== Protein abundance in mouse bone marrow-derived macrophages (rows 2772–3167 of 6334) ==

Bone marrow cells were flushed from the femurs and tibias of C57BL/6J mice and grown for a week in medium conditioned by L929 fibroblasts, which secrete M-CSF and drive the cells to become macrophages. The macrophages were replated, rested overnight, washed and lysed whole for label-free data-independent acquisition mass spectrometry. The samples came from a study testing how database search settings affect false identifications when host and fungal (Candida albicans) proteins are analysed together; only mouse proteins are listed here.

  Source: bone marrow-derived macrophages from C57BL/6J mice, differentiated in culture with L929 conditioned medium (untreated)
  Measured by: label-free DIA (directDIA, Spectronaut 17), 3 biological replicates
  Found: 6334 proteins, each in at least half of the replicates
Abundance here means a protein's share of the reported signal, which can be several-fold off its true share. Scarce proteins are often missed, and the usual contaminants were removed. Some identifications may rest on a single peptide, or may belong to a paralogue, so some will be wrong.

2772. Mitochondrial-processing peptidase subunit alpha (Pmpca); 45 ppm
2773. Alpha-taxilin (Txlna); 44 ppm
2774. UPF0696 protein C11orf68 homolog (Bles03); 44 ppm
2775. Very long chain fatty acid elongase 1 (Elovl1); 44 ppm
2776. Stimulator of interferon genes protein (Sting1); 44 ppm
2777. DCC-interacting protein 13-alpha (Appl1); 44 ppm
2778. Lipase maturation factor 2 (Lmf2); 44 ppm
2779. Leucine-rich repeat-containing protein 58 (Lrrc58); 44 ppm
2780. Adenosine 3'-phospho 5'-phosphosulfate transporter 1 (Slc35b2); 44 ppm
2781. BRI3-binding protein (Bri3bp); 44 ppm
2782. Misshapen-like kinase 1 (Mink1); 44 ppm
2783. Sphingosine-1-phosphate phosphatase 1 (Sgpp1); 44 ppm
2784. CCA tRNA nucleotidyltransferase 1, mitochondrial (Trnt1); 44 ppm
2785. Solute carrier family 15 member 4 (Slc15a4); 44 ppm
2786. ADP-ribosylhydrolase ARH3 (Adprs); 44 ppm
2787. Ubiquitin-conjugating enzyme E2 E3 (Ube2e3); 44 ppm
2788. PDZ and LIM domain protein 7 (Pdlim7); 44 ppm
2789. Dedicator of cytokinesis protein 8 (Dock8); 44 ppm
2790. Kinetochore-associated protein 1 (Kntc1); 44 ppm
2791. Prostaglandin reductase 2 (Ptgr2); 44 ppm
2792. Coiled-coil domain-containing protein 25 (Ccdc25); 44 ppm
2793. 1,5-anhydro-D-fructose reductase (Akr1e2); 44 ppm
2794. Gephyrin (Gphn); 44 ppm
2795. RNA-binding protein 10 (Rbm10); 44 ppm
2796. Vacuolar protein sorting-associated protein 51 homolog (Vps51); 44 ppm
2797. Telomerase RNA component interacting RNase (Trir); 44 ppm
2798. Anamorsin (Ciapin1); 44 ppm
2799. CTTNBP2 N-terminal-like protein (Cttnbp2nl); 44 ppm
2800. Protein wntless homolog (Wls); 44 ppm
2801. Mixed lineage kinase domain-like protein (Mlkl); 44 ppm
2802. Mitochondrial fission factor (Mff); 44 ppm
2803. Striatin-4 (Strn4); 44 ppm
2804. NADH dehydrogenase [ubiquinone] 1 alpha subcomplex assembly factor 2 (Ndufaf2); 44 ppm
2805. Transformer-2 protein homolog alpha (Tra2a); 44 ppm
2806. Striatin-interacting protein 1 (Strip1); 44 ppm
2807. Nuclear pore complex protein Nup50 (Nup50); 44 ppm
2808. Ankyrin repeat domain-containing protein 17 (Ankrd17); 44 ppm
2809. Ferroptosis suppressor protein 1 (Aifm2); 44 ppm
2810. Transcription elongation factor SPT6 (Supt6h); 44 ppm
2811. Vacuolar fusion protein MON1 homolog A (Mon1a); 44 ppm
2812. Sulfiredoxin-1 (Srxn1); 44 ppm
2813. E3 ubiquitin-protein ligase RNF13 (Rnf13); 44 ppm
2814. Runt-related transcription factor 1 (Runx1); 44 ppm
2815. Presenilin-1 (Psen1); 44 ppm
2816. Filamin-binding LIM protein 1 (Fblim1); 44 ppm
2817. Porphobilinogen deaminase (Hmbs); 44 ppm
2818. Ubiquitin-conjugating enzyme E2 T (Ube2t); 44 ppm
2819. GDP-fucose protein O-fucosyltransferase 2 (Pofut2); 44 ppm
2820. Exocyst complex component 6B (Exoc6b); 43 ppm
2821. Piezo-type mechanosensitive ion channel component 1 (Piezo1); 43 ppm
2822. Rho GTPase-activating protein 22 (Arhgap22); 43 ppm
2823. Interferon-inducible double-stranded RNA-dependent protein kinase activator A (Prkra); 43 ppm
2824. Large ribosomal subunit protein uL24m (Mrpl24); 43 ppm
2825. Cdc42-interacting protein 4 (Trip10); 43 ppm
2826. pre-rRNA 2'-O-ribose RNA methyltransferase FTSJ3 (Ftsj3); 43 ppm
2827. Biogenesis of lysosome-related organelles complex 1 subunit 2 (Bloc1s2); 43 ppm
2828. 3'-5' exoribonuclease 1 (Eri1); 43 ppm
2829. Exosome complex component RRP43 (Exosc8); 43 ppm
2830. TBC1 domain family member 22A (Tbc1d22a); 43 ppm
2831. Mini-chromosome maintenance complex-binding protein (Mcmbp); 43 ppm
2832. Serine/threonine-protein kinase VRK2 (Vrk2); 43 ppm
2833. Cyclin-A2 (Ccna2); 43 ppm
2834. Beta-2-syntrophin (Sntb2); 43 ppm
2835. F-box/LRR-repeat protein 20 (Fbxl20); 43 ppm
2836. Chloride channel CLIC-like protein 1 (Clcc1); 43 ppm
2837. U3 small nucleolar ribonucleoprotein protein MPP10 (Mphosph10); 43 ppm
2838. Heparanase (Hpse); 43 ppm
2839. tRNA (34-2'-O)-methyltransferase regulator WDR6 (Wdr6); 43 ppm
2840. Transmembrane protein 120A (Tmem120a); 43 ppm
2841. E3 ubiquitin-protein ligase TRIM34A (Trim34a); 43 ppm
2842. Reactive oxygen species modulator 1 (Romo1); 43 ppm
2843. Disintegrin and metalloproteinase domain-containing protein 9 (Adam9); 43 ppm
2844. Mannose-6-phosphate isomerase (Mpi); 43 ppm
2845. Myotubularin-related protein 12 (Mtmr12); 43 ppm
2846. Lysophospholipase D GDPD1 (Gdpd1); 43 ppm
2847. Chromatin target of PRMT1 protein (Chtop); 43 ppm
2848. DnaJ homolog subfamily A member 4 (Dnaja4); 43 ppm
2849. Retinoblastoma-binding protein 5 (Rbbp5); 43 ppm
2850. CDK2-associated and cullin domain-containing protein 1 (Cacul1); 43 ppm
2851. Vacuolar protein sorting-associated protein 45 (Vps45); 43 ppm
2852. Coiled-coil domain-containing protein 6 (Ccdc6); 43 ppm
2853. Ubiquitin carboxyl-terminal hydrolase 39 (Usp39); 43 ppm
2854. Telomerase protein component 1 (Tep1); 43 ppm
2855. Charged multivesicular body protein 1B1 (Chmp1b1); 43 ppm
2856. Dual specificity mitogen-activated protein kinase kinase 4 (Map2k4); 43 ppm
2857. DnaJ homolog subfamily B member 1 (Dnajb1); 43 ppm
2858. Ubiquitin carboxyl-terminal hydrolase 10 (Usp10); 43 ppm
2859. Calponin-2 (Cnn2); 43 ppm
2860. Lysine-specific histone demethylase 1A (Kdm1a); 43 ppm
2861. Leucine-rich repeat protein SHOC-2 (Shoc2); 43 ppm
2862. Protein deacetylase HDAC6 (Hdac6); 43 ppm
2863. Zinc finger protein ubi-d4 (Dpf2); 43 ppm
2864. 2'-5'-oligoadenylate synthase-like protein 1 (Oasl1); 42 ppm
2865. RWD domain-containing protein 4 (Rwdd4); 42 ppm
2866. Synaptophysin-like protein 1 (Sypl1); 42 ppm
2867. Uracil phosphoribosyltransferase homolog (Uprt); 42 ppm
2868. Polyadenylate-binding protein-interacting protein 1 (Paip1); 42 ppm
2869. Tyrosine-protein kinase Fyn (Fyn); 42 ppm
2870. CD2 antigen cytoplasmic tail-binding protein 2 (Cd2bp2); 42 ppm
2871. Glutamate--cysteine ligase catalytic subunit (Gclc); 42 ppm
2872. Linker for activation of T-cells family member 2 (Lat2); 42 ppm
2873. Phosphatidylinositol 3,4,5-trisphosphate-dependent Rac exchanger 1 protein (Prex1); 42 ppm
2874. AP-1 complex subunit gamma-like 2 (Ap1g2); 42 ppm
2875. E3 ubiquitin-protein ligase UHRF1 (Uhrf1); 42 ppm
2876. Serine/threonine-protein phosphatase 2A 56 kDa regulatory subunit epsilon isoform (Ppp2r5e); 42 ppm
2877. Protein phosphatase 1 regulatory subunit 21 (Ppp1r21); 42 ppm
2878. CDK5 regulatory subunit-associated protein 3 (Cdk5rap3); 42 ppm
2879. Small ribosomal subunit protein mS27 (Mrps27); 42 ppm
2880. Myocardin-related transcription factor A (Mrtfa); 42 ppm
2881. Inner centromere protein (Incenp); 42 ppm
2882. Allergin-1 (Milr1); 42 ppm
2883. Transmembrane protein 11, mitochondrial (Tmem11); 42 ppm
2884. AP-1 complex subunit sigma-1A (Ap1s1); 42 ppm
2885. ATP-dependent Clp protease proteolytic subunit, mitochondrial (Clpp); 42 ppm
2886. Nucleoporin NUP188 (Nup188); 42 ppm
2887. Anaphase-promoting complex subunit 2 (Anapc2); 42 ppm
2888. Zinc finger CCCH domain-containing protein 14 (Zc3h14); 42 ppm
2889. IQ motif and SEC7 domain-containing protein 2 (Iqsec2); 42 ppm
2890. Nucleoporin Nup37 (Nup37); 42 ppm
2891. Exosome complex component RRP41 (Exosc4); 42 ppm
2892. Nuclear cap-binding protein subunit 2 (Ncbp2); 42 ppm
2893. Diacylglycerol kinase zeta (Dgkz); 42 ppm
2894. Symplekin (Sympk); 42 ppm
2895. Protein FAM114A2 (Fam114a2); 42 ppm
2896. DNA topoisomerase 2-alpha (Top2a); 42 ppm
2897. Rho-associated protein kinase 1 (Rock1); 42 ppm
2898. Oxygen-dependent coproporphyrinogen-III oxidase, mitochondrial (Cpox); 42 ppm
2899. Solute carrier family 35 member F6 (Slc35f6); 42 ppm
2900. Protein odr-4 homolog (Odr4); 42 ppm
2901. RWD domain-containing protein 1 (Rwdd1); 42 ppm
2902. Survival of motor neuron-related-splicing factor 30 (Smndc1); 42 ppm
2903. Coiled-coil domain-containing protein 50 (Ccdc50); 42 ppm
2904. Actin-related protein 10 (Actr10); 42 ppm
2905. Sphingosine kinase 2 (Sphk2); 42 ppm
2906. Integrin alpha-4 (Itga4); 42 ppm
2907. UDP-glucose 4-epimerase (Gale); 42 ppm
2908. Phosphatidate cytidylyltransferase 2 (Cds2); 41 ppm
2909. Trafficking protein particle complex subunit 12 (Trappc12); 41 ppm
2910. Histone deacetylase 2 (Hdac2); 41 ppm
2911. CD81 antigen (Cd81); 41 ppm
2912. E3 ubiquitin-protein ligase RNF114 (Rnf114); 41 ppm
2913. Engulfment and cell motility protein 2 (Elmo2); 41 ppm
2914. Tight junction protein 2 (Tjp2); 41 ppm
2915. Tubulin-specific chaperone cofactor E-like protein (Tbcel); 41 ppm
2916. DNA mismatch repair protein Msh2 (Msh2); 41 ppm
2917. Long-chain fatty acid transport protein 4 (Slc27a4); 41 ppm
2918. Cyclin-dependent kinase 4 (Cdk4); 41 ppm
2919. Endophilin-B2 (Sh3glb2); 41 ppm
2920. Tyrosine-protein phosphatase non-receptor type 12 (Ptpn12); 41 ppm
2921. Delta(3,5)-Delta(2,4)-dienoyl-CoA isomerase, mitochondrial (Ech1); 41 ppm
2922. DISP complex protein LRCH3 (Lrch3); 41 ppm
2923. DnaJ homolog subfamily C member 2 (Dnajc2); 41 ppm
2924. DNA mismatch repair protein Msh6 (Msh6); 41 ppm
2925. Biogenesis of lysosome-related organelles complex 1 subunit 4 (Bloc1s4); 41 ppm
2926. Perilipin-2 (Plin2); 41 ppm
2927. Friend leukemia integration 1 transcription factor (Fli1); 41 ppm
2928. Polycomb protein Suz12 (Suz12); 41 ppm
2929. Syntaxin-3 (Stx3); 41 ppm
2930. Pleiotropic regulator 1 (Plrg1); 41 ppm
2931. N-acetylneuraminate lyase (Npl); 41 ppm
2932. Mitochondrial pyruvate carrier 1 (Mpc1); 41 ppm
2933. U6 snRNA-associated Sm-like protein LSm1 (Lsm1); 41 ppm
2934. DNA excision repair protein ERCC-6-like (Ercc6l); 41 ppm
2935. Interferon regulatory factor 3 (Irf3); 41 ppm
2936. Protein transport protein Sec24A (Sec24a); 41 ppm
2937. Rab3 GTPase-activating protein catalytic subunit (Rab3gap1); 41 ppm
2938. Zinc finger CCCH domain-containing protein 18 (Zc3h18); 41 ppm
2939. HEAT repeat-containing protein 5A (Heatr5a); 41 ppm
2940. Alpha- and gamma-adaptin-binding protein p34 (Aagab); 41 ppm
2941. Pre-mRNA-splicing factor 38A (Prpf38a); 41 ppm
2942. Polymerase delta-interacting protein 3 (Poldip3); 41 ppm
2943. Vacuolar protein sorting-associated protein 52 homolog (Vps52); 41 ppm
2944. Mitochondrial inner membrane protein OXA1L (Oxa1l); 41 ppm
2945. Succinate dehydrogenase cytochrome b560 subunit, mitochondrial (Sdhc); 41 ppm
2946. Conserved oligomeric Golgi complex subunit 7 (Cog7); 41 ppm
2947. BRISC and BRCA1-A complex member 2 (Babam2); 41 ppm
2948. Plexin-A1 (Plxna1); 41 ppm
2949. DNA replication complex GINS protein PSF3 (Gins3); 41 ppm
2950. Very-long-chain (3R)-3-hydroxyacyl-CoA dehydratase 2 (Hacd2); 41 ppm
2951. E3 ubiquitin-protein ligase HECTD1 (Hectd1); 41 ppm
2952. Serine/arginine repetitive matrix protein 1 (Srrm1); 41 ppm
2953. DNA replication complex GINS protein SLD5 (Gins4); 41 ppm
2954. Cullin-5 (Cul5); 41 ppm
2955. Putative helicase MOV-10 (Mov10); 41 ppm
2956. Protein FRG1 (Frg1); 40 ppm
2957. Ribonuclease P protein subunit p30 (Rpp30); 40 ppm
2958. Protein Dr1 (Dr1); 40 ppm
2959. Isobutyryl-CoA dehydrogenase, mitochondrial (Acad8); 40 ppm
2960. Vesicle transport protein SEC20 (Bnip1); 40 ppm
2961. SAM and SH3 domain-containing protein 1 (Sash1); 40 ppm
2962. Cilia- and flagella-associated protein 20 (Cfap20); 40 ppm
2963. G2/mitotic-specific cyclin-B1 (Ccnb1); 40 ppm
2964. Protein scribble homolog (Scrib); 40 ppm
2965. ATP-binding cassette sub-family F member 3 (Abcf3); 40 ppm
2966. FYVE, RhoGEF and PH domain-containing protein 3 (Fgd3); 40 ppm
2967. Brefeldin A-inhibited guanine nucleotide-exchange protein 3 (Arfgef3); 40 ppm
2968. Serine protease HTRA1 (Htra1); 40 ppm
2969. DNA-directed RNA polymerase II subunit RPB4 (Polr2d); 40 ppm
2970. DNA dC->dU-editing enzyme APOBEC-3 (Apobec3); 40 ppm
2971. COMM domain-containing protein 7 (Commd7); 40 ppm
2972. Echinoderm microtubule-associated protein-like 4 (Eml4); 40 ppm
2973. Leucine zipper protein 1 (Luzp1); 40 ppm
2974. Pachytene checkpoint protein 2 homolog (Trip13); 40 ppm
2975. Type-1 angiotensin II receptor-associated protein (Agtrap); 40 ppm
2976. Cullin-2 (Cul2); 40 ppm
2977. THO complex subunit 3 (Thoc3); 40 ppm
2978. Myeloid differentiation primary response protein MyD88 (Myd88); 40 ppm
2979. 2-amino-3-ketobutyrate coenzyme A ligase, mitochondrial (Gcat); 40 ppm
2980. Tax1-binding protein 1 homolog (Tax1bp1); 40 ppm
2981. Protein SON (Son); 40 ppm
2982. Ubiquitin-associated protein 1 (Ubap1); 40 ppm
2983. Pantothenate kinase 3 (Pank3); 40 ppm
2984. Acireductone dioxygenase (Adi1); 40 ppm
2985. Neurabin-2 (Ppp1r9b); 40 ppm
2986. Nuclear transcription factor Y subunit alpha (Nfya); 40 ppm
2987. Protein phosphatase Slingshot homolog 3 (Ssh3); 40 ppm
2988. E3 ubiquitin-protein ligase NEDD4-like (Nedd4l); 40 ppm
2989. U5 small nuclear ribonucleoprotein TSSC4 (Tssc4); 40 ppm
2990. Myeloid cell nuclear differentiation antigen-like protein (Mndal); 40 ppm
2991. Supervillin (Svil); 40 ppm
2992. Basigin (Bsg); 40 ppm
2993. ATP-dependent translocase ABCB1 (Abcb1b); 40 ppm
2994. Cleavage stimulation factor subunit 1 (Cstf1); 40 ppm
2995. Thymidylate synthase (Tyms); 40 ppm
2996. Large ribosomal subunit protein mL38 (Mrpl38); 40 ppm
2997. Protein IWS1 homolog (Iws1); 40 ppm
2998. CMRF35-like molecule 8 (Cd300a); 40 ppm
2999. Interferon-induced transmembrane protein 2 (Ifitm2); 40 ppm
3000. THO complex subunit 1 (Thoc1); 40 ppm
3001. Mapk-regulated corepressor-interacting protein 1 (Mcrip1); 39 ppm
3002. Coiled-coil and C2 domain-containing protein 1A (Cc2d1a); 39 ppm
3003. Neudesin (Nenf); 39 ppm
3004. Inactive tyrosine-protein kinase PEAK1 (Peak1); 39 ppm
3005. Leucine-rich repeat-containing protein 57 (Lrrc57); 39 ppm
3006. Trafficking protein particle complex subunit 10 (Trappc10); 39 ppm
3007. Acyl-CoA 6-desaturase (Fads2); 39 ppm
3008. DENN domain-containing protein 4B (Dennd4b); 39 ppm
3009. Urokinase-type plasminogen activator (Plau); 39 ppm
3010. NADH dehydrogenase [ubiquinone] iron-sulfur protein 7, mitochondrial (Ndufs7); 39 ppm
3011. 5'-3' exoribonuclease 1 (Xrn1); 39 ppm
3012. 5'-AMP-activated protein kinase subunit beta-1 (Prkab1); 39 ppm
3013. Arginyl-tRNA--protein transferase 1 (Ate1); 39 ppm
3014. Ubiquitin-conjugating enzyme E2 G2 (Ube2g2); 39 ppm
3015. Elongation factor-like GTPase 1 (Efl1); 39 ppm
3016. Translation machinery-associated protein 7 (Tma7); 39 ppm
3017. COMM domain-containing protein 4 (Commd4); 39 ppm
3018. Dipeptidyl peptidase 8 (Dpp8); 39 ppm
3019. TBC1 domain family member 10B (Tbc1d10b); 39 ppm
3020. Protein phosphatase EYA3 (Eya3); 39 ppm
3021. Protein FAM3C (Fam3c); 39 ppm
3022. WD repeat and HMG-box DNA-binding protein 1 (Wdhd1); 39 ppm
3023. Phosphatidylserine lipase ABHD16A (Abhd16a); 39 ppm
3024. HIG1 domain family member 1A, mitochondrial (Higd1a); 39 ppm
3025. Cyclin-dependent kinase 14 (Cdk14); 39 ppm
3026. Apoptotic protease-activating factor 1 (Apaf1); 39 ppm
3027. WD repeat-containing protein 7 (Wdr7); 39 ppm
3028. TBC1 domain family member 9B (Tbc1d9b); 39 ppm
3029. Transketolase-like protein 2 (Tktl2); 39 ppm
3030. Serine/threonine-protein phosphatase 2A 56 kDa regulatory subunit alpha isoform (Ppp2r5a); 39 ppm
3031. Notchless protein homolog 1 (Nle1); 39 ppm
3032. Rho GTPase-activating protein 15 (Arhgap15); 39 ppm
3033. WD repeat-containing protein 41 (Wdr41); 39 ppm
3034. Brefeldin A-inhibited guanine nucleotide-exchange protein 2 (Arfgef2); 39 ppm
3035. Carbonic anhydrase 13 (Ca13); 39 ppm
3036. MICOS complex subunit MIC13 (Micos13); 39 ppm
3037. [Pyruvate dehydrogenase (acetyl-transferring)] kinase isozyme 1, mitochondrial (Pdk1); 39 ppm
3038. 2-iminobutanoate/2-iminopropanoate deaminase (Rida); 39 ppm
3039. Protein phosphatase 1 regulatory subunit 12A (Ppp1r12a); 39 ppm
3040. Pleckstrin homology domain-containing family F member 2 (Plekhf2); 39 ppm
3041. Phosphatidylinositol 4-phosphate 5-kinase type-1 gamma (Pip5k1c); 39 ppm
3042. SRSF protein kinase 2 (Srpk2); 38 ppm
3043. Brefeldin A-inhibited guanine nucleotide-exchange protein 1 (Arfgef1); 38 ppm
3044. Sarcoplasmic/endoplasmic reticulum calcium ATPase regulator ARLN (Arln); 38 ppm
3045. RING-type E3 ubiquitin-protein ligase PPIL2 (Ppil2); 38 ppm
3046. Geranylgeranyl transferase type-1 subunit beta (Pggt1b); 38 ppm
3047. Axin interactor, dorsalization-associated protein (Aida); 38 ppm
3048. Phosphoacetylglucosamine mutase (Pgm3); 38 ppm
3049. FUN14 domain-containing protein 2 (Fundc2); 38 ppm
3050. Paired amphipathic helix protein Sin3a (Sin3a); 38 ppm
3051. Small ribosomal subunit protein mS34 (Mrps34); 38 ppm
3052. Lipid scramblase CLPTM1L (Clptm1l); 38 ppm
3053. Synaptosomal-associated protein 47 (Snap47); 38 ppm
3054. Transmembrane emp24 domain-containing protein 3 (Tmed3); 38 ppm
3055. Pumilio homolog 2 (Pum2); 38 ppm
3056. NADH-ubiquinone oxidoreductase chain 1 (Mtnd1); 38 ppm
3057. Choline transporter-like protein 2 (Slc44a2); 38 ppm
3058. Serine/threonine-protein phosphatase 4 regulatory subunit 2 (Ppp4r2); 38 ppm
3059. Fructose-2,6-bisphosphatase TIGAR (Tigar); 38 ppm
3060. Rab-like protein 6 (Rabl6); 38 ppm
3061. Heat shock 70 kDa protein 13 (Hspa13); 38 ppm
3062. Double-stranded RNA-specific adenosine deaminase (Adar); 38 ppm
3063. Vacuolar ATPase assembly integral membrane protein Vma21 (Vma21); 38 ppm
3064. Long-chain fatty acid transport protein 1 (Slc27a1); 38 ppm
3065. Exocyst complex component 5 (Exoc5); 38 ppm
3066. Serine/threonine-protein kinase PRP4 homolog (Prp4k); 38 ppm
3067. Myocyte-specific enhancer factor 2A (Mef2a); 38 ppm
3068. Low-density lipoprotein receptor (Ldlr); 38 ppm
3069. Small ribosomal subunit protein uS10m (Mrps10); 38 ppm
3070. Prenylcysteine oxidase 1-like (Pcyox1l); 38 ppm
3071. Intercellular adhesion molecule 2 (Icam2); 38 ppm
3072. Pyrroline-5-carboxylate reductase 2 (Pycr2); 38 ppm
3073. Stromal membrane-associated protein 1 (Smap1); 38 ppm
3074. Thymidine kinase, cytosolic (Tk1); 38 ppm
3075. B-cell lymphoma/leukemia 10 (Bcl10); 38 ppm
3076. WD repeat-containing protein 48 (Wdr48); 38 ppm
3077. ER membrane protein complex subunit 10 (Emc10); 38 ppm
3078. StAR-related lipid transfer protein 5 (Stard5); 38 ppm
3079. Zinc transporter ZIP11 (Slc39a11); 38 ppm
3080. HEAT repeat-containing protein 5B (Heatr5b); 38 ppm
3081. Torsin-1A-interacting protein 2 (Tor1aip2); 38 ppm
3082. Chromosome-associated kinesin KIF4 (Kif4); 38 ppm
3083. RNA 3'-terminal phosphate cyclase (RtcA); 38 ppm
3084. Serine/threonine-protein phosphatase 4 regulatory subunit 1 (Ppp4r1); 38 ppm
3085. Dystroglycan 1 (Dag1); 38 ppm
3086. Regulator of G-protein signaling 19 (Rgs19); 38 ppm
3087. Protein CIP2A (Cip2a); 38 ppm
3088. Zinc finger Ran-binding domain-containing protein 2 (Zranb2); 38 ppm
3089. Ubiquitin-like protein 4A (Ubl4a); 37 ppm
3090. WD repeat-containing protein 81 (Wdr81); 37 ppm
3091. Conserved oligomeric Golgi complex subunit 8 (Cog8); 37 ppm
3092. Conserved oligomeric Golgi complex subunit 5 (Cog5); 37 ppm
3093. Inhibitor of nuclear factor kappa-B kinase subunit alpha (Chuk); 37 ppm
3094. N-terminal kinase-like protein (Scyl1); 37 ppm
3095. Cytochrome b-c1 complex subunit 6, mitochondrial (Uqcrh); 37 ppm
3096. DNA-directed RNA polymerase II subunit RPB7 (Polr2g); 37 ppm
3097. Cohesin subunit SA-2 (Stag2); 37 ppm
3098. ATP-dependent RNA helicase DHX29 (Dhx29); 37 ppm
3099. Serine/threonine-protein phosphatase 1 regulatory subunit 10 (Ppp1r10); 37 ppm
3100. Proteasome assembly chaperone 2 (Psmg2); 37 ppm
3101. Kinetochore protein Spc24 (Spc24); 37 ppm
3102. 5'-nucleotidase domain-containing protein 1 (Nt5dc1); 37 ppm
3103. Protein FAM98A (Fam98a); 37 ppm
3104. Hydroxyacylglutathione hydrolase, mitochondrial (Hagh); 37 ppm
3105. Ubiquitin-conjugating enzyme E2 S (Ube2s); 37 ppm
3106. Phosphoribosyl pyrophosphate synthase-associated protein 1 (Prpsap1); 37 ppm
3107. Borealin (Cdca8); 37 ppm
3108. Disintegrin and metalloproteinase domain-containing protein 17 (Adam17); 37 ppm
3109. Glutathione S-transferase LANCL1 (Lancl1); 37 ppm
3110. Gem-associated protein 5 (Gemin5); 37 ppm
3111. Tax1-binding protein 3 (Tax1bp3); 37 ppm
3112. Microtubule nucleation factor SSNA1 (Ssna1); 37 ppm
3113. Protein FAM162A (Fam162a); 37 ppm
3114. Spliceosome-associated protein CWC15 homolog (Cwc15); 37 ppm
3115. Ribonuclease H2 subunit C (Rnaseh2c); 37 ppm
3116. Importin-11 (Ipo11); 37 ppm
3117. GDP-fucose protein O-fucosyltransferase 1 (Pofut1); 37 ppm
3118. Ubiquitin carboxyl-terminal hydrolase MINDY-2 (Mindy2); 37 ppm
3119. Small ribosomal subunit protein mS22 (Mrps22); 37 ppm
3120. U6 snRNA-associated Sm-like protein LSm7 (Lsm7); 37 ppm
3121. Tubulin beta-2B chain (Tubb2b); 37 ppm
3122. Nesprin-3 (Syne3); 37 ppm
3123. Nuclear inhibitor of protein phosphatase 1 (Ppp1r8); 37 ppm
3124. Uridine diphosphate glucose pyrophosphatase NUDT14 (Nudt14); 37 ppm
3125. Protein N-terminal asparagine amidohydrolase (Ntan1); 37 ppm
3126. Large ribosomal subunit protein uL13m (Mrpl13); 37 ppm
3127. DnaJ homolog subfamily B member 6 (Dnajb6); 37 ppm
3128. Nuclear receptor coactivator 5 (Ncoa5); 37 ppm
3129. Phosphatidylinositol 3-kinase catalytic subunit type 3 (Pik3c3); 37 ppm
3130. RNA-binding protein 42 (Rbm42); 37 ppm
3131. Tether containing UBX domain for GLUT4 (Aspscr1); 37 ppm
3132. Transforming acidic coiled-coil-containing protein 1 (Tacc1); 37 ppm
3133. Peroxiredoxin-like 2A (Prxl2a); 37 ppm
3134. MKI67 FHA domain-interacting nucleolar phosphoprotein (Nifk); 37 ppm
3135. Transmembrane protein 192 (Tmem192); 37 ppm
3136. Ataxin-2 (Atxn2); 37 ppm
3137. N-alpha-acetyltransferase 35, NatC auxiliary subunit (Naa35); 37 ppm
3138. Serine/threonine-protein kinase MRCK beta (Cdc42bpb); 36 ppm
3139. Ubiquitin-conjugating enzyme E2 D1 (Ube2d1); 36 ppm
3140. Cysteine desulfurase (Nfs1); 36 ppm
3141. Dolichyl-diphosphooligosaccharide--protein glycosyltransferase subunit KCP2 (Krtcap2); 36 ppm
3142. Probable rRNA-processing protein EBP2 (Ebna1bp2); 36 ppm
3143. Epsin-1 (Epn1); 36 ppm
3144. Leucine-rich repeat-containing protein 40 (Lrrc40); 36 ppm
3145. Echinoderm microtubule-associated protein-like 3 (Eml3); 36 ppm
3146. Large ribosomal subunit protein mL41 (Mrpl41); 36 ppm
3147. Activating signal cointegrator 1 complex subunit 1 (Ascc1); 36 ppm
3148. SPRY domain-containing protein 7 (Spryd7); 36 ppm
3149. Dihydroorotate dehydrogenase (quinone), mitochondrial (Dhodh); 36 ppm
3150. Protein phosphatase 1B (Ppm1b); 36 ppm
3151. RAC-beta serine/threonine-protein kinase (Akt2); 36 ppm
3152. SWI/SNF-related matrix-associated actin-dependent regulator of chromatin subfamily B member 1 (Smarcb1); 36 ppm
3153. Rab GTPase-binding effector protein 1 (Rabep1); 36 ppm
3154. Ubiquitin thioesterase otulin (Otulin); 36 ppm
3155. MICOS complex subunit Mic27 (Apool); 36 ppm
3156. Ribonuclease T2-A (Rnaset2a/Rnaset2b); 36 ppm
3157. Large ribosomal subunit protein mL39 (Mrpl39); 36 ppm
3158. Bone marrow stromal antigen 2 (Bst2); 36 ppm
3159. Thioredoxin reductase-like selenoprotein T (Selenot); 36 ppm
3160. Putative peptidyl-tRNA hydrolase PTRHD1 (Ptrhd1); 36 ppm
3161. von Willebrand factor A domain-containing protein 8 (Vwa8); 36 ppm
3162. Pre-mRNA-splicing factor 38B (Prpf38b); 36 ppm
3163. RNA polymerase II-associated protein 3 (Rpap3); 36 ppm
3164. HEAT repeat-containing protein 3 (Heatr3); 36 ppm
3165. Synaptojanin-2-binding protein (Synj2bp); 36 ppm
3166. Importin subunit alpha-5 (Kpna1); 36 ppm
3167. Trimethyllysine dioxygenase, mitochondrial (Tmlhe); 36 ppm